## Lipids detected in the midbrain of 3-week-old C57BL/6N mice by positive-mode LC-MS (rows 1–307 of 615)

Midbrain tissue was dissected from saline-perfused male and female C57BL/6NCrl mice at 3 weeks of age. The midbrain contains dopaminergic nuclei and many myelinated fibre tracts. Lipids were extracted into methyl tert-butyl ether and measured by reversed-phase LC-MS in positive ion mode.

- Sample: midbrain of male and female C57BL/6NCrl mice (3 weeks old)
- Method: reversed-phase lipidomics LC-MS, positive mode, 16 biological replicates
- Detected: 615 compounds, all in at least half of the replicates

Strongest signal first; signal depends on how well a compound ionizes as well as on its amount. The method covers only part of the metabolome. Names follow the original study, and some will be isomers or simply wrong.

compound,seen in
PC 16:0_16:0,16/16
PC 16:0_18:0,16/16
PC 16:0_22:6,16/16
PC 18:0_20:4,16/16
PC 18:1_18:1,16/16
SM 18:1;O2/18:0,16/16
PC 18:0_22:6,16/16
PC 16:0_16:1,16/16
PC 18:1_22:6,16/16
PC 14:0_16:0,16/16
PC 18:1_20:4,16/16
PC O-34:1 or PC P-34:0,16/16
PE 38:6,16/16
PC 18:0_20:1,16/16
PE P-18:1_16:0 or PE O-18:2_16:0,16/16
PC 16:0_20:3,16/16
PC 38:2,16/16
PE P-36:2 or PE O-36:3,16/16
PC 18:1_20:1,16/16
PC 18:0_22:4,16/16
PC 22:0_18:1,16/16
GlcCer 42:1;O2,16/16
PC 17:0_18:1,16/16
PC 16:0_22:4,16/16
PE P-18:1_20:3 or PE O-18:2_20:3,16/16
PC O-32:0,16/16
PC 18:1_18:2,16/16
PE P-36:4 or PE O-36:5,16/16
PE O-18:1_22:4 or PE P-18:0_22:4,16/16
PC 20:1_20:1,16/16
PC 16:0_17:1,16/16
PC 18:0_18:0,16/16
Cer 18:1;O2/18:0,16/16
PE P-18:1_22:4 or PE O-18:2_22:4,16/16
PC O-34:0,16/16
PC 15:0_16:0,16/16
PE 36:4,16/16
SM 42:2;O2,14/16
PC 20:1_20:4,16/16
Cholesterol,16/16
PC 16:0_22:5,16/16
HexCer 18:1;O2/22:0,16/16
PC 36:1,16/16
PC O-38:1 or PC P-38:0,16/16
PC 38:3,16/16
SM 18:1;O2/16:0,16/16
PC 18:1_24:1,16/16
DG 18:0_20:4,16/16
PC P-32:0 or PC O-32:1,16/16
PS 18:0_22:4,16/16
PE P-18:1_20:1 or PE O-18:2_20:1,16/16
HexCer 18:1;O2/26:5,16/16
HexCer 18:0;O2/24:1,16/16
PC 24:0_18:1,16/16
HexCer 18:0;O3/21:1;O,16/16
LPC 16:0,16/16
SM 42:1;O2,16/16
SHexCer 18:1;O2/24:1,16/16
HexCer 18:0;O2/22:0,16/16
PC 18:1_20:3,16/16
PE O-37:2 or PE P-37:1,16/16
PC 18:0_22:5,16/16
Cer 18:2;O2/18:0,16/16
PC O-36:4 or PC P-36:3,16/16
PC 42:7,16/16
HexCer 18:1;O2/20:0,16/16
PE 18:0_20:3,16/16
PC 38:1,16/16
SM 40:2;O2,16/16
PC 17:0_20:4,16/16
Cer 20:1;O2/18:0,16/16
PE P-18:1_20:2 or PE O-18:2_20:2,16/16
PC 16:0_24:4,16/16
PC O-32:1 or PC P-32:0,16/16
PC 22:0_18:2,16/16
PC O-36:1 or PC P-36:0,16/16
PC O-36:2 or PC P-36:1,16/16
Cer 18:1;O2/24:1,16/16
PC 17:0_22:6,16/16
PC 22:6_22:6,16/16
PE O-38:6 or PE P-38:5,16/16
PC 20:4_22:6,16/16
PC 16:0_22:0,16/16
PE O-40:10 or PE P-40:9,16/16
PC 18:0_20:3,16/16
PC 20:0_20:4,16/16
PI 34:0,16/16
PE 44:12,16/16
PC 37:2,16/16
PC 20:2_20:4,16/16
PI 40:6,16/16
DG 34:1,16/16
PC 38:4,16/16
DG 18:0_18:1,16/16
PC 24:0_20:4,16/16
SM 40:0;O2,16/16
PC O-30:0,16/16
HexCer 18:2;O2/24:1,16/16
PC 20:4_20:4,16/16
PC 18:0_24:4,16/16
PC 35:0,16/16
LPC 18:1,16/16
SHexCer 18:1;O2/24:0,16/16
PC 17:1_18:1,16/16
PC 22:1_20:4,16/16
PC 37:1,16/16
HexCer 18:0;O2/18:0,16/16
PE O-39:5 or PE P-39:4,16/16
PE 18:1_18:2,16/16
PC 24:1_20:4,16/16
HexCer 18:1;O2/26:1,16/16
PE P-18:1_22:1 or PE O-18:2_22:1,16/16
PC 22:1_18:2,16/16
HexCer 18:1;O2/18:0,16/16
PC O-38:5 or PC P-38:4,16/16
TG 16:0_16:0_18:1,16/16
PE P-36:3 or PE O-36:4,16/16
PC 16:0_17:0,16/16
PI 38:4,16/16
DG 16:0_18:1,16/16
PE 16:1_18:1,16/16
TG 16:0_18:0_18:1,16/16
DG 18:1_20:4,16/16
PE 18:1_20:3,16/16
PC 22:0_20:4,16/16
PC 16:1_22:6,16/16
PC 24:0_18:2,16/16
TG 16:0_18:1_22:6,16/16
DG 16:0_22:6,16/16
PE O-37:1 or PE P-37:0,16/16
PE P-18:1_22:5 or PE O-18:2_22:5,16/16
PS 40:1,16/16
PC 37:0,16/16
PC 36:0,16/16
PE 42:7,16/16
PC 24:1_18:2,16/16
TG 16:0_18:1_18:1,16/16
TG 16:0_18:0_22:6,16/16
PC 18:2_20:4,16/16
PE O-41:7 or PE P-41:6,16/16
Cer 42:1;O2,16/16
PE P-40:1 or PE O-40:2,16/16
HexCer 18:1;O2/24:0,16/16
PC 16:1_20:4,16/16
SM 18:1;O2/23:0,16/16
TG 16:0_16:0_22:6,16/16
PC O-38:4 or PC P-38:3,16/16
DG 16:0_20:4,16/16
CAR 18:0,16/16
TG 50:0,16/16
SM 36:2;O3,16/16
PC 36:2,16/16
PC 14:0_14:0,16/16
HexCer 18:0;O2/22:1,16/16
HexCer 37:0;O3,16/16
PC O-34:2 or PC P-34:1,16/16
PC 42:6,16/16
PC O-39:7 or PC P-39:6,16/16
PE P-16:0_16:1,16/16
PE P-16:0_24:4 or PE O-16:1_24:4,16/16
PC 16:0_24:0,16/16
HexCer 18:1;O2/25:0,16/16
PE P-20:0_20:4 or PE O-20:1_20:4,16/16
PC P-38:4 or PC O-38:5,16/16
PC 38:5,16/16
PC 36:5,16/16
SHexCer 18:1;O2/22:0,16/16
PE O-18:2_20:4 or PE P-18:1_20:4,16/16
HexCer 18:0;O2/23:0,16/16
SM 38:0;O2,16/16
PE O-42:9 or PE P-42:8,16/16
PE 16:0_22:5,16/16
PC 16:0_18:3,16/16
TG 14:0_16:0_18:0,16/16
PE P-38:0 or PE O-38:1,16/16
PC 40:3,16/16
PC 18:0_24:6,16/16
PE 16:0_20:3,16/16
PC 21:0_18:1,16/16
SM 36:1;O2,16/16
PC O-40:7 or PC P-40:6,16/16
PC 26:1_20:4,16/16
DG 18:0_22:6,16/16
SM 42:0;O2,16/16
PC O-36:3 or PC P-36:2,16/16
Cer 40:1;O2,16/16
DG 18:1_18:1,16/16
PC O-36:0,16/16
TG 16:0_22:6_22:6,16/16
PC 18:2_18:2,16/16
HexCer 18:1;O2/22:1,16/16
SHexCer 18:1;O2/24:0;O,16/16
PS 38:5,16/16
PC P-38:6 or PC O-38:7,16/16
HexCer 18:1;O2/24:1,16/16
PE 42:10,16/16
SM 38:0;O3,16/16
PC 44:2,16/16
PS 40:2,16/16
PC 23:0_18:1,16/16
PC 40:7,16/16
LPE 18:0,16/16
PE O-40:6 or PE O-40:7,16/16
SM 34:0;O2,16/16
PC 35:2,16/16
PE P-18:0_24:5 or PE O-18:1_24:5,16/16
PE 17:0_20:4,16/16
PC 42:5,16/16
PE P-38:5 or PE O-38:6,16/16
Sphingosine,16/16
PE 19:0_18:1,16/16
PC 34:0,16/16
PC 41:2,16/16
PC P-38:5 or PC O-38:6,16/16
CAR 20:4,16/16
PS 38:2,16/16
PC 14:0_16:1,16/16
PE 17:0_18:1,16/16
SM 18:2;O2/20:0,16/16
PE 16:1_20:4,16/16
SM 40:0;O3,16/16
HexCer 18:1;O2/16:0,16/16
PE 40:7,16/16
PC 32:2,16/16
DG 18:0_20:1,16/16
HexCer 18:0;O2/24:0,16/16
SHexCer 18:1;O2/24:2,16/16
PC 39:2,16/16
HexCer 18:1;O2/26:0,16/16
TG 18:0_18:1_18:1,16/16
HexCer d41:2,16/16
TG 16:0_18:1_20:4,16/16
PE O-40:5 or PE P-40:4,16/16
Cer 41:1;O2,16/16
TG 16:0_18:0_20:4,16/16
PC O-36:6 or PC P-36:5,16/16
SHexCer 18:1;O2/24:1;O,16/16
HexCer 18:2;O2/18:0,16/16
PE 41:6,16/16
PE 40:6,16/16
PC 37:7,16/16
PC 44:7,16/16
PC 41:6,16/16
PE O-41:4 or PE P-41:3,16/16
PG 18:2_18:2,16/16
TG 18:0_18:1_22:6,16/16
DG 16:0_16:0,16/16
SM 42:0;O3,16/16
Cer 18:0;O2/22:0,16/16
PC 14:0_20:4,16/16
PC 37:4,16/16
SM 42:1;O3,16/16
PS 42:2,16/16
DG 18:1_20:1,16/16
TG 16:0_18:0_20:1,16/16
TG 18:0_18:1_20:4,16/16
DG 18:0_20:3,16/16
DG 18:0_18:2,16/16
PE P-37:1 or PE O-37:2,16/16
TG 18:0_18:1_18:2,16/16
TG 16:0_18:1_18:2,16/16
SHexCer 18:0;O2/24:1,16/16
DG 24:0_18:1,16/16
PC 36:4,16/16
PC 42:9,16/16
TG 16:0_20:4_22:6,16/16
PE O-33:1 or PE P-33:0,16/16
SHexCer 18:1;O2/22:1;O,16/16
BMP 22:6_22:6,16/16
Cer 18:1;O2/24:0,16/16
PC 44:1,16/16
TG 18:0_22:6_22:6,16/16
PC 39:4,16/16
PC 39:5,16/16
HexCer 18:1;O2/18:1,16/16
PE P-40:3 or PE O-40:4,16/16
PE O-35:2 or PE P-35:1,16/16
Cer 18:1;O2/16:0,16/16
PC 34:3,16/16
PE 44:11,16/16
TG 16:0_16:1_18:1,16/16
SM 39:1;O2,16/16
PE 42:5,16/16
PC 14:0_22:6,16/16
PE O-39:1 or PE P-39:0,16/16
DG 22:0_18:1,16/16
PS 40:7,16/16
Sphinganine,16/16
PC 32:0,16/16
LPC 20:4,16/16
HexCer 18:2;O2/22:0,16/16
CAR 14:0,16/16
LPC 22:6,16/16
PE O-36:4 or PE P-36:3,16/16
HexCer 18:0;O2/20:0,16/16
Sphingosine 20:1,16/16
PS 38:3,16/16
PC 46:10,16/16
PE 40:3,16/16
SHexCer 18:1;O2/22:1,16/16
PC O-40:4 or PC P-40:3,16/16
DG 18:0_18:0,16/16
PE 46:10,16/16
PC P-34:2 or PC O-34:3,16/16
TG 18:0_18:0_20:4,16/16
PC O-42:6 or PC P-42:5,16/16
PC 42:4,16/16

These lipids are enriched in myelin, reflecting the white-matter tracts that run through this region. Signal here depends on ionisation efficiency, so it should not be read as relative amounts across lipid classes.